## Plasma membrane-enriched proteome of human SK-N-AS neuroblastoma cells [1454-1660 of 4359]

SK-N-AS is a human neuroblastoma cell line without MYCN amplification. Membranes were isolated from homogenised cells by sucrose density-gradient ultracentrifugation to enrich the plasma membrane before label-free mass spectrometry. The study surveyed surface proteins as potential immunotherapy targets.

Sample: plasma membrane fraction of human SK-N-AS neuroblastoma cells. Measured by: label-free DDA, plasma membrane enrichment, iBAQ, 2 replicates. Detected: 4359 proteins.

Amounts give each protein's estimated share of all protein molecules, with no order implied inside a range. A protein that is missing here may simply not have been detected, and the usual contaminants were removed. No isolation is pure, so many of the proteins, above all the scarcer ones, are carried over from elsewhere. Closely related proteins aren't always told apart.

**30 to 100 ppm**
symbol,protein name
ABCB10,"ATP-binding cassette sub-family B member 10, mitochondrial"
ABHD12,Lysophosphatidylserine lipase ABHD12
ACLY,ATP-citrate synthase
ACOX1,Peroxisomal acyl-coenzyme A oxidase 1
ACTBL2,Beta-actin-like protein 2
ACTN1,Alpha-actinin-1
ADAM15,Disintegrin and metalloproteinase domain-containing protein 15
ADAM17,Disintegrin and metalloproteinase domain-containing protein 17
AFG3L2,Mitochondrial inner membrane m-AAA protease component AFG3L2
AGPAT5,1-acyl-sn-glycerol-3-phosphate acyltransferase epsilon
AHCY,Adenosylhomocysteinase
AIMP1,Aminoacyl tRNA synthase complex-interacting multifunctional protein 1
ALDH18A1,Delta-1-pyrroline-5-carboxylate synthase
ALG2,"Alpha-1,3/1,6-mannosyltransferase ALG2"
AP1G1,AP-1 complex subunit gamma-1
AP2A2,AP-2 complex subunit alpha-2
APEX1,DNA repair nuclease/redox regulator APEX1
API5,Apoptosis inhibitor 5
APOOL,MICOS complex subunit MIC27
ASL,Argininosuccinate lyase
ATIC,Bifunctional purine biosynthesis protein ATIC
ATP13A2,Polyamine-transporting ATPase 13A2
AXL,Tyrosine-protein kinase receptor UFO
B4GAT1,"Beta-1,4-glucuronyltransferase 1"
BGN,Biglycan
BTF3L4,Transcription factor BTF3 homolog 4
BUB3,Mitotic checkpoint protein BUB3
CALD1,Caldesmon
CCAR2,Cell cycle and apoptosis regulator protein 2
CCDC28B,Coiled-coil domain-containing protein 28B
CCNYL1,Cyclin-Y-like protein 1
CD99L2,CD99 antigen-like protein 2
CDH4,Cadherin-4
CKMT1A,"Creatine kinase U-type, mitochondrial"
CLINT1,Clathrin interactor 1
CLN6,Ceroid-lipofuscinosis neuronal protein 6
CLU,Clusterin
CMC2,COX assembly mitochondrial protein 2 homolog
CNTFR,Ciliary neurotrophic factor receptor subunit alpha
COCH,Cochlin
COL1A1,Collagen alpha-1(I) chain
COPA,Coatomer subunit alpha
COPB2,Coatomer subunit beta'
COPG1,Coatomer subunit gamma-1
CRYZ,Quinone oxidoreductase
CSNK1G1,Casein kinase I isoform gamma-1
CSNK2B,Casein kinase II subunit beta
CTDSP1,Carboxy-terminal domain RNA polymerase II polypeptide A small phosphatase 1
CTSL,Procathepsin L
DECR1,"2,4-dienoyl-CoA reductase [(3E)-enoyl-CoA-producing], mitochondrial"
DEK,Protein DEK
DNAJC3,DnaJ homolog subfamily C member 3
DNM1L,Dynamin-1-like protein
EIF4ENIF1,Eukaryotic translation initiation factor 4E transporter
EMC7,Endoplasmic reticulum membrane protein complex subunit 7
EMC9,ER membrane protein complex subunit 9
ENAH,Protein enabled homolog
EPB41L3,Band 4.1-like protein 3
ERLEC1,Endoplasmic reticulum lectin 1
ETFB,Electron transfer flavoprotein subunit beta
EZR,Ezrin
FADS1,Acyl-CoA (8-3)-desaturase
FAM177A1,Protein FAM177A1
FAM210A,Protein FAM210A
FARSB,Phenylalanine--tRNA ligase beta subunit
FBLL1,RNA 2'-O-methyltransferase FBLL1
FDPS,Farnesyl pyrophosphate synthase
FKBP9,Peptidyl-prolyl cis-trans isomerase FKBP9
FLNC,Filamin-C
FYN,Tyrosine-protein kinase Fyn
GID8,Glucose-induced degradation protein 8 homolog
GPAA1,GPI-anchor transamidase component GPAA1
GPR155,Lysosomal cholesterol signaling protein
GPX8,Probable glutathione peroxidase 8
GSDMD,Gasdermin-D
HACD2,Very-long-chain (3R)-3-hydroxyacyl-CoA dehydratase 2
HDGF,Hepatoma-derived growth factor
HINT1,Adenosine 5'-monophosphoramidase HINT1
HMGA1,High mobility group protein HMG-I/HMG-Y
ICMT,Protein-S-isoprenylcysteine O-methyltransferase
IDH3A,"Isocitrate dehydrogenase [NAD] subunit alpha, mitochondrial"
IMP3,U3 small nucleolar ribonucleoprotein protein IMP3
INF2,Inverted formin-2
IPO7,Importin-7
JAK1,Tyrosine-protein kinase JAK1
JAM3,Junctional adhesion molecule C
LACTB,"Serine beta-lactamase-like protein LACTB, mitochondrial"
LDAH,Lipid droplet-associated hydrolase
LGR5,Leucine-rich repeat-containing G-protein coupled receptor 5
LPCAT3,Lysophospholipid acyltransferase 5
LRRC8D,Volume-regulated anion channel subunit LRRC8D
LSM2,U6 snRNA-associated Sm-like protein LSm2
LTBR,Tumor necrosis factor receptor superfamily member 3
LUC7L3,Luc7-like protein 3
LYRM7,Complex III assembly factor LYRM7
MACROH2A1,Core histone macro-H2A.1
MAGEA10,Melanoma-associated antigen 10
MAN1A2,"Mannosyl-oligosaccharide 1,2-alpha-mannosidase IB"
MFSD10,Major facilitator superfamily domain-containing protein 10
MICU2,"Calcium uptake protein 2, mitochondrial"
MIX23,Protein MIX23
MRPL2,Large ribosomal subunit protein uL2m
MRPL20,Large ribosomal subunit protein bL20m
MRPL40,Large ribosomal subunit protein mL40
MRPL48,Large ribosomal subunit protein mL48
MRPL51,Large ribosomal subunit protein mL51
MRPL52,Large ribosomal subunit protein mL52
MRPL55,Large ribosomal subunit protein mL55
MRPS12,Small ribosomal subunit protein uS12m
MRPS16,Small ribosomal subunit protein bS16m
MRPS21,Small ribosomal subunit protein bS21m
MRPS30,Large ribosomal subunit protein mL65
MRPS34,Small ribosomal subunit protein mS34
MRPS35,Small ribosomal subunit protein mS35
NAMPT,Nicotinamide phosphoribosyltransferase
NASP,Nuclear autoantigenic sperm protein
NAT10,RNA cytidine acetyltransferase
NIFK,MKI67 FHA domain-interacting nucleolar phosphoprotein
NIPA1,Magnesium transporter NIPA1
NIPA2,Magnesium transporter NIPA2
NPC1,NPC intracellular cholesterol transporter 1
NPTN,Neuroplastin
NPY,Pro-neuropeptide Y
NRSN2,Neurensin-2
NUDT21,Cleavage and polyadenylation specificity factor subunit 5
NUP155,Nuclear pore complex protein Nup155
NUP93,Nuclear pore complex protein Nup93
ORAI2,Protein orai-2
OSBPL8,Oxysterol-binding protein-related protein 8
PEX11B,Peroxisomal membrane protein 11B
PFDN2,Prefoldin subunit 2
PFDN4,Prefoldin subunit 4
POLR2E,"DNA-directed RNA polymerases I, II, and III subunit RPABC1"
PPM1G,Protein phosphatase 1G
PRKAG1,5'-AMP-activated protein kinase subunit gamma-1
PRPF8,Pre-mRNA-processing-splicing factor 8
PSMA1,Proteasome subunit alpha type-1
PSMB2,Proteasome subunit beta type-2
PSMC2,26S proteasome regulatory subunit 7
PSMC4,26S proteasome regulatory subunit 6B
PSMC5,26S proteasome regulatory subunit 8
PSMD11,26S proteasome non-ATPase regulatory subunit 11
PSMD2,26S proteasome non-ATPase regulatory subunit 2
PSME2,Proteasome activator complex subunit 2
PTPRE,Receptor-type tyrosine-protein phosphatase epsilon
PTX3,Pentraxin-related protein PTX3
RAC2,Ras-related C3 botulinum toxin substrate 2
RBMX,"RNA-binding motif protein, X chromosome"
RELL1,RELT-like protein 1
RPA3,Replication protein A 14 kDa subunit
RRP12,RRP12-like protein
SCPEP1,Retinoid-inducible serine carboxypeptidase
SELENOT,Thioredoxin reductase-like selenoprotein T
SF3B1,Splicing factor 3B subunit 1
SF3B3,Splicing factor 3B subunit 3
SF3B6,Splicing factor 3B subunit 6
SLC12A7,Solute carrier family 12 member 7
SLC16A3,Monocarboxylate transporter 4
SLC25A44,Solute carrier family 25 member 44
SLC33A1,Acetyl-coenzyme A transporter 1
SLC39A7,Zinc transporter SLC39A7
SLC39A9,Zinc transporter ZIP9
SLC52A2,"Solute carrier family 52, riboflavin transporter, member 2"
SLC7A1,High affinity cationic amino acid transporter 1
SNAPIN,SNARE-associated protein Snapin
SNRPD2,Small nuclear ribonucleoprotein Sm D2
SPTLC2,Serine palmitoyltransferase 2
SRSF1,Serine/arginine-rich splicing factor 1
SSRP1,FACT complex subunit SSRP1
STIP1,Stress-induced-phosphoprotein 1
SUB1,Activated RNA polymerase II transcriptional coactivator p15
SUPT16H,FACT complex subunit SPT16
TALDO1,Transaldolase
TAP1,Antigen peptide transporter 1
TAX1BP1,Tax1-binding protein 1
TBCA,Tubulin-specific chaperone A
TBL2,Transducin beta-like protein 2
TCIRG1,V-type proton ATPase 116 kDa subunit a 3
TGM2,Protein-glutamine gamma-glutamyltransferase 2
TIMM44,Mitochondrial import inner membrane translocase subunit TIM44
TM2D3,TM2 domain-containing protein 3
TMBIM6,Bax inhibitor 1
TMEM127,Transmembrane protein 127
TMEM59,Transmembrane protein 59
TMEM63A,Mechanosensitive cation channel TMEM63A
TMEM68,DGAT1/2-independent enzyme synthesizing storage lipids
TMEM97,Sigma intracellular receptor 2
TOR1A,Torsin-1A
TOR1AIP1,Torsin-1A-interacting protein 1
TRMT112,Multifunctional methyltransferase subunit TRM112-like protein
TSG101,Tumor susceptibility gene 101 protein
TSPAN4,Tetraspanin-4
UBE2V2,Ubiquitin-conjugating enzyme E2 variant 2
UBTD2,Ubiquitin domain-containing protein 2
UBTF,Nucleolar transcription factor 1
UCHL5,Ubiquitin carboxyl-terminal hydrolase isozyme L5
UFM1,Ubiquitin-fold modifier 1
UQCC1,Ubiquinol-cytochrome c reductase complex assembly factor 1
UQCC6,Ubiquinol-cytochrome c reductase complex assembly factor 6
UTP20,Small subunit processome component 20 homolog
UTP3,Something about silencing protein 10
UXS1,UDP-glucuronic acid decarboxylase 1
VAMP4,Vesicle-associated membrane protein 4
VPS29,Vacuolar protein sorting-associated protein 29
VPS37B,Vacuolar protein sorting-associated protein 37B
XXYLT1,Xyloside xylosyltransferase 1
ZYX,Zyxin